## Sus scrofa Ig-like domain-containing protein (A0A287B5G0)

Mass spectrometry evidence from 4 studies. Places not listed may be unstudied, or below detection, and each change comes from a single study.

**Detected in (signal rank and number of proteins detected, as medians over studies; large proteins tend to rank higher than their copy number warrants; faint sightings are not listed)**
- lung | no. 690 of 6100 (1 study)
- cerebrospinal fluid | no. 410 of 740 (1 study)
- breast | no. 790 of 2200 (1 study)

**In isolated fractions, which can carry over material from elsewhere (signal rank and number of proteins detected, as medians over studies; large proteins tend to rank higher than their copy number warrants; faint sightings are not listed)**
- blood plasma, depleted of abundant proteins | no. 110 of 1100 (1 study)